# FBRL – rRNA 2'-O-methyltransferase fibrillarin-like in Salmo salar

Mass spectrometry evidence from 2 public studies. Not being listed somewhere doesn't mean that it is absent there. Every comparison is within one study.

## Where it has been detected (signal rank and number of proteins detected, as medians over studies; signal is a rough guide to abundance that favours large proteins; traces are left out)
• pituitary gland	#1000 of 9400 (1 study)
• skin mucus	#410 of 860 (1 study)
• telencephalon	#3400 of 9700 (1 study)
• cerebellum	#4100 of 9300 (1 study)
• optic tectum	#4800 of 9400 (1 study)
• medulla oblongata	#5200 of 9100 (1 study)